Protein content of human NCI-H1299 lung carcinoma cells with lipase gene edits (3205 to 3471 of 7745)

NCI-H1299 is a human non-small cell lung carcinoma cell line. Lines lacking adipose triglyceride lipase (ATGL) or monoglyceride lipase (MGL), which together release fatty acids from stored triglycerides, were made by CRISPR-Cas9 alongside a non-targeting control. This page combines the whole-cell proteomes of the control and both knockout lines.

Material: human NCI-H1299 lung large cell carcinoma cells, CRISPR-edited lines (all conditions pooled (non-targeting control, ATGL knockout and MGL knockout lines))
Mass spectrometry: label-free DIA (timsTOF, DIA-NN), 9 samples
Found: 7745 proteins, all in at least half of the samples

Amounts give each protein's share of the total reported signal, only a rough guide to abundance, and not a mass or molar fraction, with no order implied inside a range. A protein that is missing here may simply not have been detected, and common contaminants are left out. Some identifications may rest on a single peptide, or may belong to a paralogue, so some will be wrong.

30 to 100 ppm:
ABCB7 (Iron-sulfur clusters transporter ABCB7, mitochondrial) [O75027]
ABCD3 (ATP-binding cassette sub-family D member 3) [P28288]
ABHD10 (Palmitoyl-protein thioesterase ABHD10, mitochondrial) [Q9NUJ1]
ABHD16A (Phosphatidylserine lipase ABHD16A) [O95870]
ACAD8 (Isobutyryl-CoA dehydrogenase, mitochondrial) [Q9UKU7]
ACBD3 (Golgi resident protein GCP60) [Q9H3P7]
ADAM17 (Disintegrin and metalloproteinase domain-containing protein 17) [P78536]
AFG1L (AFG1-like ATPase) [Q8WV93]
AGL (Glycogen debranching enzyme) [P35573]
AIDA (Axin interactor, dorsalization-associated protein) [Q96BJ3]
AJUBA (LIM domain-containing protein ajuba) [Q96IF1]
AKAP17A (A-kinase anchor protein 17A) [Q02040]
ALDH1B1 (Aldehyde dehydrogenase X, mitochondrial) [P30837]
ALG6 (Dolichyl pyrophosphate Man9GlcNAc2 alpha-1,3-glucosyltransferase) [Q9Y672]
ALKBH5 (RNA demethylase ALKBH5) [Q6P6C2]
ANAPC7 (Anaphase-promoting complex subunit 7) [Q9UJX3]
ANKRD17 (Ankyrin repeat domain-containing protein 17) [O75179]
ANTXR2 (Anthrax toxin receptor 2) [P58335]
ARFIP2 (Arfaptin-2) [P53365]
ARMC10 (Armadillo repeat-containing protein 10) [Q8N2F6]
ASAP1 (Arf-GAP with SH3 domain, ANK repeat and PH domain-containing protein 1) [Q9ULH1]
ASH2L (Set1/Ash2 histone methyltransferase complex subunit ASH2) [Q9UBL3]
ASL (Argininosuccinate lyase) [P04424]
ATAD2 (ATPase family AAA domain-containing protein 2) [Q6PL18]
ATP2C1 (Calcium-transporting ATPase type 2C member 1) [P98194]
ATP6V0A2 (V-type proton ATPase 116 kDa subunit a 2) [Q9Y487]
ATXN7L3B (Ataxin-7-like protein 3B) [Q96GX2]
BAG5 (BAG family molecular chaperone regulator 5) [Q9UL15]
BUB1B (Mitotic checkpoint serine/threonine-protein kinase BUB1 beta) [O60566]
C1GALT1 (Glycoprotein-N-acetylgalactosamine 3-beta-galactosyltransferase 1) [Q9NS00]
C2CD5 (C2 domain-containing protein 5) [Q86YS7]
CAMSAP1 (Calmodulin-regulated spectrin-associated protein 1) [Q5T5Y3]
CANT1 (Soluble calcium-activated nucleotidase 1) [Q8WVQ1]
CBR3 (Carbonyl reductase [NADPH] 3) [O75828]
CCDC51 (Mitochondrial potassium channel) [Q96ER9]
CD70 (CD70 antigen) [P32970]
CDC45 (Cell division control protein 45 homolog) [O75419]
CDK5RAP1 (Mitochondrial tRNA methylthiotransferase CDK5RAP1) [Q96SZ6]
CENPC (Centromere protein C) [Q03188]
CEP43 (Centrosomal protein 43) [O95684]
CEP55 (Centrosomal protein of 55 kDa) [Q53EZ4]
CGGBP1 (CGG triplet repeat-binding protein 1) [Q9UFW8]
CHCHD1 (Small ribosomal subunit protein mS37) [Q96BP2]
CHUK (Inhibitor of nuclear factor kappa-B kinase subunit alpha) [O15111]
CMSS1 (Protein CMSS1) [Q9BQ75]
CNOT10 (CCR4-NOT transcription complex subunit 10) [Q9H9A5]
CNOT3 (CCR4-NOT transcription complex subunit 3) [O75175]
CNOT6 (CCR4-NOT transcription complex subunit 6) [Q9ULM6]
COMMD4 (COMM domain-containing protein 4) [Q9H0A8]
COMMD6 (COMM domain-containing protein 6) [Q7Z4G1]
COPS7B (COP9 signalosome complex subunit 7b) [Q9H9Q2]
CPM (Carboxypeptidase M) [P14384]
CPNE8 (Copine-8) [Q86YQ8]
CPT2 (Carnitine O-palmitoyltransferase 2, mitochondrial) [P23786]
CRAT (Carnitine O-acetyltransferase) [P43155]
CSRP2 (Cysteine and glycine-rich protein 2) [Q16527]
CTDSPL2 (CTD small phosphatase-like protein 2) [Q05D32]
CYHR1 [Q6ZMK1]
DCAF8 (DDB1- and CUL4-associated factor 8) [Q5TAQ9]
DCTD (Deoxycytidylate deaminase) [P32321]
DDX10 (Probable ATP-dependent RNA helicase DDX10) [Q13206]
DECR2 (Peroxisomal 2,4-dienoyl-CoA reductase [(3E)-enoyl-CoA-producing]) [Q9NUI1]
DHX35 (Probable ATP-dependent RNA helicase DHX35) [Q9H5Z1]
DIS3L2 (DIS3-like exonuclease 2) [Q8IYB7]
DPH2 (2-(3-amino-3-carboxypropyl)histidine synthase subunit 2) [Q9BQC3]
DST (Dystonin) [Q03001]
DUSP3 (Dual specificity protein phosphatase 3) [P51452]
EARS2 (Nondiscriminating glutamyl-tRNA synthetase EARS2, mitochondrial) [Q5JPH6]
EED (Polycomb protein EED) [O75530]
EHBP1L1 (EH domain-binding protein 1-like protein 1) [Q8N3D4]
EIF1AD (Probable RNA-binding protein EIF1AD) [Q8N9N8]
EIPR1 (EARP and GARP complex-interacting protein 1) [Q53HC9]
ELL (RNA polymerase II elongation factor ELL) [P55199]
ELP5 (Elongator complex protein 5) [Q8TE02]
EML3 (Echinoderm microtubule-associated protein-like 3) [Q32P44]
EOGT (EGF domain-specific O-linked N-acetylglucosamine transferase) [Q5NDL2]
ERGIC2 (Endoplasmic reticulum-Golgi intermediate compartment protein 2) [Q96RQ1]
ETNK1 (Ethanolamine kinase 1) [Q9HBU6]
EXOC2 (Exocyst complex component 2) [Q96KP1]
FAM120B (Constitutive coactivator of peroxisome proliferator-activated receptor gamma) [Q96EK7]
FAM210A (Protein FAM210A) [Q96ND0]
FAM83D (Protein FAM83D) [Q9H4H8]
FCF1 (rRNA-processing protein FCF1 homolog) [Q9Y324]
FHIP2A (FHF complex subunit HOOK interacting protein 2A) [Q5W0V3]
FOCAD (Focadhesin) [Q5VW36]
FTL (Ferritin light chain) [P02792]
GALM (Galactose mutarotase) [Q96C23]
GDAP1 (Ganglioside-induced differentiation-associated protein 1) [Q8TB36]
GLB1 (Beta-galactosidase) [P16278]
GLYR1 (Cytokine-like nuclear factor N-PAC) [Q49A26]
GOLGA5 (Golgin subfamily A member 5) [Q8TBA6]
GPATCH11 (G patch domain-containing protein 11) [Q8N954]
GSK3B (Glycogen synthase kinase-3 beta) [P49841]
GTF3C4 (General transcription factor 3C polypeptide 4) [Q9UKN8]
HACL1 (2-hydroxyacyl-CoA lyase 1) [Q9UJ83]
HAGH (Hydroxyacylglutathione hydrolase, mitochondrial) [Q16775]
HARS2 (Histidine--tRNA ligase, mitochondrial) [P49590]
HAUS5 (HAUS augmin-like complex subunit 5) [O94927]
HEATR6 (HEAT repeat-containing protein 6) [Q6AI08]
HLA-C (HLA class I histocompatibility antigen, C alpha chain) [P10321]
HMOX1 (Heme oxygenase 1) [P09601]
HOOK3 (Protein Hook homolog 3) [Q86VS8]
HSDL1 (Inactive hydroxysteroid dehydrogenase-like protein 1) [Q3SXM5]
HSDL2 (Hydroxysteroid dehydrogenase-like protein 2) [Q6YN16]
IFIT5 (Interferon-induced protein with tetratricopeptide repeats 5) [Q13325]
IGFBP5 (Insulin-like growth factor-binding protein 5) [P24593]
INTS2 (Integrator complex subunit 2) [Q9H0H0]
INTS9 (Integrator complex subunit 9) [Q9NV88]
IPO9 (Importin-9) [Q96P70]
IRAK1 (Interleukin-1 receptor-associated kinase 1) [P51617]
ISOC2 (Isochorismatase domain-containing protein 2) [Q96AB3]
ISY1 (Pre-mRNA-splicing factor ISY1 homolog) [Q9ULR0]
ITPK1 (Inositol-tetrakisphosphate 1-kinase) [Q13572]
JUN (Transcription factor Jun) [P05412]
KDM5C (Lysine-specific demethylase 5C) [P41229]
KDSR (3-ketodihydrosphingosine reductase) [Q06136]
KIAA1143 (Uncharacterized protein KIAA1143) [Q96AT1]
KIF18B (Kinesin-like protein KIF18B) [Q86Y91]
KLC2 (Kinesin light chain 2) [Q9H0B6]
KNTC1 (Kinetochore-associated protein 1) [P50748]
KRI1 (Protein KRI1 homolog) [Q8N9T8]
LATS1 (Serine/threonine-protein kinase LATS1) [O95835]
LCMT1 (Leucine carboxyl methyltransferase 1) [Q9UIC8]
LMAN2L (VIP36-like protein) [Q9H0V9]
LRPAP1 (Alpha-2-macroglobulin receptor-associated protein) [P30533]
LRSAM1 (E3 ubiquitin-protein ligase LRSAM1) [Q6UWE0]
M6PR (Cation-dependent mannose-6-phosphate receptor) [P20645]
MAEA (E3 ubiquitin-protein transferase MAEA) [Q7L5Y9]
MAP3K4 (Mitogen-activated protein kinase kinase kinase 4) [Q9Y6R4]
MAP7D3 (MAP7 domain-containing protein 3) [Q8IWC1]
MAPK3 (Mitogen-activated protein kinase 3) [P27361]
MCL1 (Induced myeloid leukemia cell differentiation protein Mcl-1) [Q07820]
MCU (Calcium uniporter protein, mitochondrial) [Q8NE86]
MECP2 (Methyl-CpG-binding protein 2) [P51608]
MED14 (Mediator of RNA polymerase II transcription subunit 14) [O60244]
MOCS2 (Molybdopterin synthase sulfur carrier subunit) [O96033]
MPHOSPH10 (U3 small nucleolar ribonucleoprotein protein MPP10) [O00566]
MPI (Mannose-6-phosphate isomerase) [P34949]
MPZL1 (Myelin protein zero-like protein 1) [O95297]
MRPL28 (Large ribosomal subunit protein bL28m) [Q13084]
MRPL49 (Large ribosomal subunit protein mL49) [Q13405]
MT-ND4 (NADH-ubiquinone oxidoreductase chain 4) [P03905]
MTG1 (Mitochondrial ribosome-associated GTPase 1) [Q9BT17]
MTMR2 (Phosphatidylinositol-3,5-bisphosphate 3-phosphatase MTMR2) [Q13614]
NAA35 (N-alpha-acetyltransferase 35, NatC auxiliary subunit) [Q5VZE5]
NARS2 (Asparaginyl-tRNA synthetase) [Q96I59]
NCOR2 (Nuclear receptor corepressor 2) [Q9Y618]
NF1 (Neurofibromin) [P21359]
NIBAN1 (Protein Niban 1) [Q9BZQ8]
NKRF (NF-kappa-B-repressing factor) [O15226]
NMES1 (Normal mucosa of esophagus-specific gene 1 protein) [Q9C002]
NNT (NAD(P) transhydrogenase, mitochondrial) [Q13423]
NOL6 (Nucleolar protein 6) [Q9H6R4]
NOPCHAP1 (NOP protein chaperone 1) [Q8N5I9]
NT5C3A (Cytosolic 5'-nucleotidase 3A) [Q9H0P0]
NUCKS1 (Nuclear ubiquitous casein and cyclin-dependent kinase substrate 1) [Q9H1E3]
ORC4 (Origin recognition complex subunit 4) [O43929]
P3H1 (Prolyl 3-hydroxylase 1) [Q32P28]
PAM16 (Mitochondrial import inner membrane translocase subunit TIM16) [Q9Y3D7]
PCID2 (PCI domain-containing protein 2) [Q5JVF3]
PCLAF (PCNA-associated factor) [Q15004]
PDCL (Phosducin-like protein) [Q13371]
PHAX (Phosphorylated adapter RNA export protein) [Q9H814]
PI4K2A (Phosphatidylinositol 4-kinase type 2-alpha) [Q9BTU6]
PIP4K2C (Phosphatidylinositol 5-phosphate 4-kinase type-2 gamma) [Q8TBX8]
PLBD2 (Putative phospholipase B-like 2) [Q8NHP8]
PLCB3 (1-phosphatidylinositol 4,5-bisphosphate phosphodiesterase beta-3) [Q01970]
PLGRKT (Plasminogen receptor (KT)) [Q9HBL7]
PLIN2 (Perilipin-2) [Q99541]
PML (Protein PML) [P29590]
PMS2 (Mismatch repair endonuclease PMS2) [P54278]
PNISR (Arginine/serine-rich protein PNISR) [Q8TF01]
POLR1F (DNA-directed RNA polymerase I subunit RPA43) [Q3B726]
POLR3K (DNA-directed RNA polymerase III subunit RPC10) [Q9Y2Y1]
POP5 (Ribonuclease P/MRP protein subunit POP5) [Q969H6]
PPIL2 (RING-type E3 ubiquitin-protein ligase PPIL2) [Q13356]
PPT1 (Palmitoyl-protein thioesterase 1) [P50897]
PRCC (Proline-rich protein PRCC) [Q92733]
PRTFDC1 (Phosphoribosyltransferase domain-containing protein 1) [Q9NRG1]
PSME4 (Proteasome activator complex subunit 4) [Q14997]
PSRC1 (Proline/serine-rich coiled-coil protein 1) [Q6PGN9]
PTBP2 (Polypyrimidine tract-binding protein 2) [Q9UKA9]
PTPRF (Receptor-type tyrosine-protein phosphatase F) [P10586]
PUM2 (Pumilio homolog 2) [Q8TB72]
RAB27A (Ras-related protein Rab-27A) [P51159]
RALA (Ras-related protein Ral-A) [P11233]
RAMAC (RNA guanine-N7 methyltransferase activating subunit) [Q9BTL3]
RB1CC1 (RB1-inducible coiled-coil protein 1) [Q8TDY2]
RBM26 (RNA-binding protein 26) [Q5T8P6]
RBMX2 (RNA-binding motif protein, X-linked 2) [Q9Y388]
RETREG3 (Reticulophagy regulator 3) [Q86VR2]
RFX1 (MHC class II regulatory factor RFX1) [P22670]
RHOT2 (Mitochondrial Rho GTPase 2) [Q8IXI1]
RIPK2 (Receptor-interacting serine/threonine-protein kinase 2) [O43353]
RIPOR1 (Rho family-interacting cell polarization regulator 1) [Q6ZS17]
RNASEH2B (Ribonuclease H2 subunit B) [Q5TBB1]
RNF40 (E3 ubiquitin-protein ligase BRE1B) [O75150]
ROCK1 (Rho-associated protein kinase 1) [Q13464]
RPL36A (Large ribosomal subunit protein eL42) [P83881]
RPP21 (Ribonuclease P protein subunit p21) [Q9H633]
RPTOR (Regulatory-associated protein of mTOR) [Q8N122]
SACS (Sacsin) [Q9NZJ4]
SBNO1 (Protein strawberry notch homolog 1) [A3KN83]
SCARB1 (Scavenger receptor class B member 1) [Q8WTV0]
SDF4 (45 kDa calcium-binding protein) [Q9BRK5]
SEC14L1 (SEC14-like protein 1) [Q92503]
SEMA3C (Semaphorin-3C) [Q99985]
SERPINB8 (Serpin B8) [P50452]
SIN3A (Paired amphipathic helix protein Sin3a) [Q96ST3]
SIPA1 (Signal-induced proliferation-associated protein 1) [Q96FS4]
SLC12A2 (Solute carrier family 12 member 2) [P55011]
SLC12A4 (Solute carrier family 12 member 4) [Q9UP95]
SLC25A10 (Mitochondrial dicarboxylate carrier) [Q9UBX3]
SMARCD1 (SWI/SNF-related matrix-associated actin-dependent regulator of chromatin subfamily D member 1) [Q96GM5]
SMURF2 (E3 ubiquitin-protein ligase SMURF2) [Q9HAU4]
SNUPN (Snurportin-1) [O95149]
SNX27 (Sorting nexin-27) [Q96L92]
SPATS2 (Spermatogenesis-associated serine-rich protein 2) [Q86XZ4]
SPG21 (Maspardin) [Q9NZD8]
SQLE (Squalene monooxygenase) [Q14534]
SREK1 (Splicing regulatory glutamine/lysine-rich protein 1) [Q8WXA9]
SRXN1 (Sulfiredoxin-1) [Q9BYN0]
STAMBP (STAM-binding protein) [O95630]
STAT3 (Signal transducer and activator of transcription 3) [P40763]
STEEP1 (STING ER exit protein) [Q9H5V9]
STX4 (Syntaxin-4) [Q12846]
SUGP1 (SURP and G-patch domain-containing protein 1) [Q8IWZ8]
SYF2 (Pre-mRNA-splicing factor SYF2) [O95926]
SYNJ2BP (Synaptojanin-2-binding protein) [P57105]
SYNM (Synemin) [O15061]
TANC1 (Protein TANC1) [Q9C0D5]
TAP1 (Antigen peptide transporter 1) [Q03518]
TBL1XR1 (F-box-like/WD repeat-containing protein TBL1XR1) [Q9BZK7]
TCAF1 (TRPM8 channel-associated factor 1) [Q9Y4C2]
TCF25 (Ribosome quality control complex subunit TCF25) [Q9BQ70]
THADA (tRNA (32-2'-O)-methyltransferase regulator THADA) [Q6YHU6]
THOC7 (THO complex subunit 7) [Q6I9Y2]
TMBIM6 (Bax inhibitor 1) [P55061]
TMED1 (Transmembrane emp24 domain-containing protein 1) [Q13445]
TMED2 (Transmembrane emp24 domain-containing protein 2) [Q15363]
TMED7 (Transmembrane emp24 domain-containing protein 7) [Q9Y3B3]
TMEM14C (Transmembrane protein 14C) [Q9P0S9]
TOP3A (DNA topoisomerase 3-alpha) [Q13472]
TOR1A (Torsin-1A) [O14656]
TP53RK (EKC/KEOPS complex subunit TP53RK) [Q96S44]
TRAPPC5 (Trafficking protein particle complex subunit 5) [Q8IUR0]
TRAPPC8 (Trafficking protein particle complex subunit 8) [Q9Y2L5]
TRMT5 (tRNA (guanine(37)-N(1))-methyltransferase) [Q32P41]
TRRAP (Transformation/transcription domain-associated protein) [Q9Y4A5]
TSSC4 (U5 small nuclear ribonucleoprotein TSSC4) [Q9Y5U2]
TTC27 (Tetratricopeptide repeat protein 27) [Q6P3X3]
TTC9C (Tetratricopeptide repeat protein 9C) [Q8N5M4]
UBQLN4 (Ubiquilin-4) [Q9NRR5]
UCKL1 (Uridine-cytidine kinase-like 1) [Q9NWZ5]
UPF2 (Regulator of nonsense transcripts 2) [Q9HAU5]
URB2 (Unhealthy ribosome biogenesis protein 2 homolog) [Q14146]
VPS16 (Vacuolar protein sorting-associated protein 16 homolog) [Q9H269]
VPS28 (Vacuolar protein sorting-associated protein 28 homolog) [Q9UK41]
VPS37C (Vacuolar protein sorting-associated protein 37C) [A5D8V6]
VPS39 (Vam6/Vps39-like protein) [Q96JC1]
VPS53 (Vacuolar protein sorting-associated protein 53 homolog) [Q5VIR6]
WASHC2A (WASH complex subunit 2A) [Q641Q2]
WDR4 (tRNA (guanine-N(7)-)-methyltransferase non-catalytic subunit WDR4) [P57081]
WDR82 (WD repeat-containing protein 82) [Q6UXN9]
YTHDC1 (YTH domain-containing protein 1) [Q96MU7]
ZFYVE19 (Abscission/NoCut checkpoint regulator) [Q96K21]
ZNF148 (Zinc finger protein 148) [Q9UQR1]